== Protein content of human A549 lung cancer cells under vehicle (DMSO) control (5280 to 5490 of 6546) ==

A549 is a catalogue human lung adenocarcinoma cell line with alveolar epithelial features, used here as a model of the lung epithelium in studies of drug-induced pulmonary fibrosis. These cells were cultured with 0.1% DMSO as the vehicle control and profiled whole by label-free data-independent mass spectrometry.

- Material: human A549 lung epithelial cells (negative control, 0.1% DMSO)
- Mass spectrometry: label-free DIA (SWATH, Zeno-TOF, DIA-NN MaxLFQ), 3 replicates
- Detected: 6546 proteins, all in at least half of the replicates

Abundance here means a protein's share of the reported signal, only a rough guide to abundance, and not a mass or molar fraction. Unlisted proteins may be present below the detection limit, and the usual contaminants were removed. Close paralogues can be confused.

CEP43 (Centrosomal protein 43) [O95684]: 12 ppm; ARMH3 (Armadillo-like helical domain-containing protein 3) [Q5T2E6]: 12 ppm; TBL1X (F-box-like/WD repeat-containing protein TBL1X) [O60907]: 12 ppm; TIMELESS (Protein timeless homolog) [Q9UNS1]: 12 ppm; GGA2 (ADP-ribosylation factor-binding protein GGA2) [Q9UJY4]: 12 ppm; SPDL1 (Protein Spindly) [Q96EA4]: 12 ppm; SDR39U1 (Epimerase family protein SDR39U1) [Q9NRG7]: 12 ppm; SLC35F2 (Solute carrier family 35 member F2) [Q8IXU6]: 12 ppm; DOCK9 (Dedicator of cytokinesis protein 9) [Q9BZ29]: 12 ppm; BMI1 (Polycomb complex protein BMI-1) [P35226]: 12 ppm.
RANBP10 (Ran-binding protein 10) [Q6VN20]: 12 ppm; METTL26 (Methyltransferase-like 26) [Q96S19]: 12 ppm; SMAP2 (Stromal membrane-associated protein 2) [Q8WU79]: 12 ppm; DYRK1A (Dual specificity tyrosine-phosphorylation-regulated kinase 1A) [Q13627]: 12 ppm; ARB2A (Cotranscriptional regulator ARB2A) [Q8WUF8]: 12 ppm; HPS5 (BLOC-2 complex member HPS5) [Q9UPZ3]: 12 ppm; OTUD7B (OTU domain-containing protein 7B) [Q6GQQ9]: 12 ppm; RGS20 (Regulator of G-protein signaling 20) [O76081]: 12 ppm; DDX19B (ATP-dependent RNA helicase DDX19B) [Q9UMR2]: 12 ppm; USP25 (Ubiquitin carboxyl-terminal hydrolase 25) [Q9UHP3]: 12 ppm.
HLA-DMB (HLA class II histocompatibility antigen, DM beta chain) [P28068]: 12 ppm; GEMIN2 (Gem-associated protein 2) [O14893]: 12 ppm; NFIA (Nuclear factor 1 A-type) [Q12857]: 12 ppm; TMEM87B (Transmembrane protein 87B) [Q96K49]: 12 ppm; RABGAP1L (Rab GTPase-activating protein 1-like) [Q5R372]: 12 ppm; IDS (Iduronate 2-sulfatase) [P22304]: 12 ppm; NDOR1 (NADPH-dependent diflavin oxidoreductase 1) [Q9UHB4]: 12 ppm; DHX35 (Probable ATP-dependent RNA helicase DHX35) [Q9H5Z1]: 12 ppm; NAT1 (Arylamine N-acetyltransferase 1) [P18440]: 12 ppm; SETD1A (Histone-lysine N-methyltransferase SETD1A) [O15047]: 12 ppm.
MAP7D3 (MAP7 domain-containing protein 3) [Q8IWC1]: 12 ppm; ZDHHC3 (Palmitoyltransferase ZDHHC3) [Q9NYG2]: 12 ppm; PRODH2 (Hydroxyproline dehydrogenase) [Q9UF12]: 12 ppm; TPX2 (Targeting protein for Xklp2) [Q9ULW0]: 12 ppm; SNIP1 (Smad nuclear-interacting protein 1) [Q8TAD8]: 12 ppm; LYSMD2 (LysM and putative peptidoglycan-binding domain-containing protein 2) [Q8IV50]: 12 ppm; SENP1 (Sentrin-specific protease 1) [Q9P0U3]: 12 ppm; FAM118B (Protein FAM118B) [Q9BPY3]: 12 ppm; VAV2 (Guanine nucleotide exchange factor VAV2) [P52735]: 12 ppm; ADGRG1 (Adhesion G-protein coupled receptor G1) [Q9Y653]: 12 ppm.
METTL21A (Protein N-lysine methyltransferase METTL21A) [Q8WXB1]: 12 ppm; HSPG2 (Basement membrane-specific heparan sulfate proteoglycan core protein) [P98160]: 12 ppm; TAF5 (Transcription initiation factor TFIID subunit 5) [Q15542]: 12 ppm; RHOQ (Rho-related GTP-binding protein RhoQ) [P17081]: 12 ppm; FBXW11 (F-box/WD repeat-containing protein 11) [Q9UKB1]: 12 ppm; TYW3 (tRNA wybutosine-synthesizing protein 3 homolog) [Q6IPR3]: 12 ppm; STIM2 (Stromal interaction molecule 2) [Q9P246]: 12 ppm; UBXN8 (UBX domain-containing protein 8) [O00124]: 12 ppm; MAZ (Myc-associated zinc finger protein) [P56270]: 12 ppm; CROT (Peroxisomal carnitine O-octanoyltransferase) [Q9UKG9]: 12 ppm.
MEN1 (Menin) [O00255]: 12 ppm; PIGX (GPI alpha-1,4-mannosyltransferase I, stabilizing subunit) [Q8TBF5]: 12 ppm; LRP6 (Low-density lipoprotein receptor-related protein 6) [O75581]: 12 ppm; TDRD7 (Tudor domain-containing protein 7) [Q8NHU6]: 12 ppm; C7orf25 (UPF0415 protein C7orf25) [Q9BPX7]: 12 ppm; WWC1 (Protein KIBRA) [Q8IX03]: 12 ppm; ACTMAP (Actin maturation protease) [Q5BKX5]: 12 ppm; HEATR6 (HEAT repeat-containing protein 6) [Q6AI08]: 12 ppm; LRRC1 (Leucine-rich repeat-containing protein 1) [Q9BTT6]: 12 ppm; WIPI1 (WD repeat domain phosphoinositide-interacting protein 1) [Q5MNZ9]: 12 ppm.
CCM2 (Cerebral cavernous malformations 2 protein) [Q9BSQ5]: 12 ppm; ARRDC1 (Arrestin domain-containing protein 1) [Q8N5I2]: 12 ppm; SVIP (Small VCP/p97-interacting protein) [Q8NHG7]: 12 ppm; UVRAG (UV radiation resistance-associated gene protein) [Q9P2Y5]: 12 ppm; UBR2 (E3 ubiquitin-protein ligase UBR2) [Q8IWV8]: 12 ppm; DNAAF2 (Protein kintoun) [Q9NVR5]: 12 ppm; CARD6 (Caspase recruitment domain-containing protein 6) [Q9BX69]: 12 ppm; TDP1 (Tyrosyl-DNA phosphodiesterase 1) [Q9NUW8]: 12 ppm; PPP6R2 (Serine/threonine-protein phosphatase 6 regulatory subunit 2) [O75170]: 12 ppm; RNF34 (E3 ubiquitin-protein ligase RNF34) [Q969K3]: 12 ppm.
PLEKHF2 (Pleckstrin homology domain-containing family F member 2) [Q9H8W4]: 12 ppm; PNISR (Arginine/serine-rich protein PNISR) [Q8TF01]: 12 ppm; NFX1 (Transcriptional repressor NF-X1) [Q12986]: 12 ppm; PIP4K2B (Phosphatidylinositol 5-phosphate 4-kinase type-2 beta) [P78356]: 12 ppm; ASMTL (Probable bifunctional dTTP/UTP pyrophosphatase/methyltransferase protein) [O95671]: 12 ppm; POP5 (Ribonuclease P/MRP protein subunit POP5) [Q969H6]: 12 ppm; POLR3H (DNA-directed RNA polymerase III subunit RPC8) [Q9Y535]: 12 ppm; IRF9 (Interferon regulatory factor 9) [Q00978]: 12 ppm; SESTD1 (SEC14 domain and spectrin repeat-containing protein 1) [Q86VW0]: 12 ppm; PRAME (Melanoma antigen preferentially expressed in tumors) [P78395]: 12 ppm.
TBPL1 (TATA box-binding protein-like 1) [P62380]: 12 ppm; FBXO30 (F-box only protein 30) [Q8TB52]: 12 ppm; CBLB (E3 ubiquitin-protein ligase CBL-B) [Q13191]: 12 ppm; MEF2D (Myocyte-specific enhancer factor 2D) [Q14814]: 12 ppm; GTF2H4 (General transcription factor IIH subunit 4) [Q92759]: 12 ppm; MAN1B1 (Endoplasmic reticulum mannosyl-oligosaccharide 1,2-alpha-mannosidase) [Q9UKM7]: 12 ppm; RFX1 (MHC class II regulatory factor RFX1) [P22670]: 12 ppm; CLYBL (Citramalyl-CoA lyase, mitochondrial) [Q8N0X4]: 12 ppm; KDELR1 (ER lumen protein-retaining receptor 1) [P24390]: 12 ppm; OMA1 (Metalloendopeptidase OMA1, mitochondrial) [Q96E52]: 12 ppm.
CTU1 (Cytoplasmic tRNA 2-thiolation protein 1) [Q7Z7A3]: 12 ppm; ZMYM3 (Zinc finger MYM-type protein 3) [Q14202]: 12 ppm; ENPP1 (Ectonucleotide pyrophosphatase/phosphodiesterase family member 1) [P22413]: 12 ppm; CDA (Cytidine deaminase) [P32320]: 12 ppm; HAUS7 (HAUS augmin-like complex subunit 7) [Q99871]: 12 ppm; FOXA2 (Hepatocyte nuclear factor 3-beta) [Q9Y261]: 12 ppm; TM7SF2 (Delta(14)-sterol reductase TM7SF2) [O76062]: 12 ppm; EIF2AK4 (eIF-2-alpha kinase GCN2) [Q9P2K8]: 12 ppm; HMG20A (High mobility group protein 20A) [Q9NP66]: 12 ppm; CDCA2 (Cell division cycle-associated protein 2) [Q69YH5]: 12 ppm.
COL4A2 (Collagen alpha-2(IV) chain) [P08572]: 12 ppm; KCNN4 (Intermediate conductance calcium-activated potassium channel protein 4) [O15554]: 12 ppm; MPV17L2 (Mpv17-like protein 2) [Q567V2]: 12 ppm; LRP8 (Low-density lipoprotein receptor-related protein 8) [Q14114]: 12 ppm; FCGRT (IgG receptor FcRn large subunit p51) [P55899]: 12 ppm; NUF2 (Kinetochore protein Nuf2) [Q9BZD4]: 12 ppm; RNF113A (E3 ubiquitin-protein ligase RNF113A) [O15541]: 12 ppm; MYCBP2 (E3 ubiquitin-protein ligase MYCBP2) [O75592]: 11 ppm; IRS1 (Insulin receptor substrate 1) [P35568]: 11 ppm; CAMSAP3 (Calmodulin-regulated spectrin-associated protein 3) [Q9P1Y5]: 11 ppm.
DHX40 (Probable ATP-dependent RNA helicase DHX40) [Q8IX18]: 11 ppm; STX16 (Syntaxin-16) [O14662]: 11 ppm; EPB41L5 (Band 4.1-like protein 5) [Q9HCM4]: 11 ppm; SORT1 (Sortilin) [Q99523]: 11 ppm; EEF1AKMT2 (EEF1A lysine methyltransferase 2) [Q5JPI9]: 11 ppm; SLC12A9 (Solute carrier family 12 member 9) [Q9BXP2]: 11 ppm; TTC7A (Tetratricopeptide repeat protein 7A) [Q9ULT0]: 11 ppm; DALRD3 (DALR anticodon-binding domain-containing protein 3) [Q5D0E6]: 11 ppm; CENPF (Centromere protein F) [P49454]: 11 ppm; ANKRD46 (Ankyrin repeat domain-containing protein 46) [Q86W74]: 11 ppm.
APC (Adenomatous polyposis coli protein) [P25054]: 11 ppm; XYLT2 (Xylosyltransferase 2) [Q9H1B5]: 11 ppm; TBC1D10A (TBC1 domain family member 10A) [Q9BXI6]: 11 ppm; ATP11A (Phospholipid-transporting ATPase IH) [P98196]: 11 ppm; FRMD3 (FERM domain-containing protein 3) [A2A2Y4]: 11 ppm; KAT8 (Histone acetyltransferase KAT8) [Q9H7Z6]: 11 ppm; NOM1 (Nucleolar MIF4G domain-containing protein 1) [Q5C9Z4]: 11 ppm; EDRF1 (Erythroid differentiation-related factor 1) [Q3B7T1]: 11 ppm; GBA2 (Non-lysosomal glucosylceramidase) [Q9HCG7]: 11 ppm; SNTB1 (Beta-1-syntrophin) [Q13884]: 11 ppm.
MINK1 (Misshapen-like kinase 1) [Q8N4C8]: 11 ppm; BLOC1S4 (Biogenesis of lysosome-related organelles complex 1 subunit 4) [Q9NUP1]: 11 ppm; FHIP1B (FHF complex subunit HOOK-interacting protein 1B) [Q8N612]: 11 ppm; SMARCAL1 (SWI/SNF-related matrix-associated actin-dependent regulator of chromatin subfamily A-like protein 1) [Q9NZC9]: 11 ppm; SIAE (Sialate O-acetylesterase) [Q9HAT2]: 11 ppm; NDUFAF1 (Complex I intermediate-associated protein 30, mitochondrial) [Q9Y375]: 11 ppm; MCUB (Calcium uniporter regulatory subunit MCUb, mitochondrial) [Q9NWR8]: 11 ppm; TNRC6A (Trinucleotide repeat-containing gene 6A protein) [Q8NDV7]: 11 ppm; DSCC1 (Sister chromatid cohesion protein DCC1) [Q9BVC3]: 11 ppm; SETDB1 (Histone-lysine N-methyltransferase SETDB1) [Q15047]: 11 ppm.
EMC9 (ER membrane protein complex subunit 9) [Q9Y3B6]: 11 ppm; GADD45GIP1 (Large ribosomal subunit protein mL64) [Q8TAE8]: 11 ppm; MEST (Mesoderm-specific transcript homolog protein) [Q5EB52]: 11 ppm; MKNK1 (MAP kinase-interacting serine/threonine-protein kinase 1) [Q9BUB5]: 11 ppm; MED13L (Mediator of RNA polymerase II transcription subunit 13-like) [Q71F56]: 11 ppm; ADCK1 (AarF domain-containing protein kinase 1) [Q86TW2]: 11 ppm; AP5M1 (AP-5 complex subunit mu-1) [Q9H0R1]: 11 ppm; NUDT8 (Mitochondrial coenzyme A diphosphatase NUDT8) [Q8WV74]: 11 ppm; MT-ND4 (NADH-ubiquinone oxidoreductase chain 4) [P03905]: 11 ppm; CRYBG3 (Very large A-kinase anchor protein) [Q68DQ2]: 11 ppm.
SDK2 (Protein sidekick-2) [Q58EX2]: 11 ppm; MTHFSD (Methenyltetrahydrofolate synthase domain-containing protein) [Q2M296]: 11 ppm; GCC1 (GRIP and coiled-coil domain-containing protein 1) [Q96CN9]: 11 ppm; NDUFAF6 (NADH dehydrogenase (ubiquinone) complex I, assembly factor 6) [Q330K2]: 11 ppm; HAUS2 (HAUS augmin-like complex subunit 2) [Q9NVX0]: 11 ppm; GTF2H3 (General transcription factor IIH subunit 3) [Q13889]: 11 ppm; STXBP5 (Syntaxin-binding protein 5) [Q5T5C0]: 11 ppm; ABHD6 (Monoacylglycerol lipase ABHD6) [Q9BV23]: 11 ppm; TBC1D8 (TBC1 domain family member 8) [O95759]: 11 ppm; CLN8 (Protein CLN8) [Q9UBY8]: 11 ppm.
RAB2B (Ras-related protein Rab-2B) [Q8WUD1]: 11 ppm; MCL1 (Induced myeloid leukemia cell differentiation protein Mcl-1) [Q07820]: 11 ppm; SELENOO (Protein adenylyltransferase SelO, mitochondrial) [Q9BVL4]: 11 ppm; AP3M2 (AP-3 complex subunit mu-2) [P53677]: 11 ppm; CAPN7 (Calpain-7) [Q9Y6W3]: 11 ppm; DPH1 (2-(3-amino-3-carboxypropyl)histidine synthase subunit 1) [Q9BZG8]: 11 ppm; ALKBH6 (Probable RNA/DNA demethylase ALKBH6) [Q3KRA9]: 11 ppm; CCNB2 (G2/mitotic-specific cyclin-B2) [O95067]: 11 ppm; SLC25A19 (Mitochondrial thiamine pyrophosphate carrier) [Q9HC21]: 11 ppm; CD320 (CD320 antigen) [Q9NPF0]: 11 ppm.
RPUSD2 (Pseudouridylate synthase RPUSD2) [Q8IZ73]: 11 ppm; CASP2 (Caspase-2) [P42575]: 11 ppm; B3GNT3 (N-acetyllactosaminide beta-1,3-N-acetylglucosaminyltransferase 3) [Q9Y2A9]: 11 ppm; AGA (N(4)-(beta-N-acetylglucosaminyl)-L-asparaginase) [P20933]: 11 ppm; MRPS15 (Small ribosomal subunit protein uS15m) [P82914]: 11 ppm; FAM8A1 (Protein FAM8A1) [Q9UBU6]: 11 ppm; CRIM1 (Cysteine-rich motor neuron 1 protein) [Q9NZV1]: 11 ppm; ELOVL7 (Very long chain fatty acid elongase 7) [A1L3X0]: 11 ppm; ELOA (Elongin-A) [Q14241]: 11 ppm; ACTR8 (Actin-related protein 8) [Q9H981]: 11 ppm.
CEP192 (Centrosomal protein of 192 kDa) [Q8TEP8]: 11 ppm; STK38L (Serine/threonine-protein kinase 38-like) [Q9Y2H1]: 11 ppm; NR2C2 (Nuclear receptor subfamily 2 group C member 2) [P49116]: 11 ppm; TBXAS1 (Thromboxane-A synthase) [P24557]: 11 ppm; RMC1 (Regulator of MON1-CCZ1 complex) [Q96DM3]: 11 ppm; PTAR1 (Protein prenyltransferase alpha subunit repeat-containing protein 1) [Q7Z6K3]: 11 ppm; DUS1L (tRNA-dihydrouridine(16/17) synthase [NAD(P)(+)]-like) [Q6P1R4]: 11 ppm; ZNF592 (Zinc finger protein 592) [Q92610]: 11 ppm; ZHX2 (Zinc fingers and homeoboxes protein 2) [Q9Y6X8]: 11 ppm; SORL1 (Sortilin-related receptor) [Q92673]: 11 ppm.
FGD6 (FYVE, RhoGEF and PH domain-containing protein 6) [Q6ZV73]: 11 ppm; ARNT (Aryl hydrocarbon receptor nuclear translocator) [P27540]: 11 ppm; PDLIM2 (PDZ and LIM domain protein 2) [Q96JY6]: 11 ppm; SLC16A7 (Monocarboxylate transporter 2) [O60669]: 11 ppm; TOPBP1 (DNA topoisomerase 2-binding protein 1) [Q92547]: 11 ppm; YOD1 (Ubiquitin thioesterase OTU1) [Q5VVQ6]: 11 ppm; LENG8 (Leukocyte receptor cluster member 8) [Q96PV6]: 11 ppm; POMGNT1 (Protein O-linked-mannose beta-1,2-N-acetylglucosaminyltransferase 1) [Q8WZA1]: 11 ppm; STX6 (Syntaxin-6) [O43752]: 11 ppm; NCR3LG1 (Natural cytotoxicity triggering receptor 3 ligand 1) [Q68D85]: 11 ppm.
SIRT1 (NAD-dependent protein deacetylase sirtuin-1) [Q96EB6]: 11 ppm; ENGASE (Cytosolic endo-beta-N-acetylglucosaminidase) [Q8NFI3]: 11 ppm; ABHD17B (Alpha/beta hydrolase domain-containing protein 17B) [Q5VST6]: 11 ppm; INPP5K (Inositol polyphosphate 5-phosphatase K) [Q9BT40]: 11 ppm; SUMF1 (Formylglycine-generating enzyme) [Q8NBK3]: 11 ppm; MAP2K7 (Dual specificity mitogen-activated protein kinase kinase 7) [O14733]: 11 ppm; WDR59 (GATOR2 complex protein WDR59) [Q6PJI9]: 11 ppm; NFKBIB (NF-kappa-B inhibitor beta) [Q15653]: 11 ppm; ZYG11B (Protein zyg-11 homolog B) [Q9C0D3]: 11 ppm; KLHL22 (Kelch-like protein 22) [Q53GT1]: 11 ppm.
CNOT6 (CCR4-NOT transcription complex subunit 6) [Q9ULM6]: 11 ppm.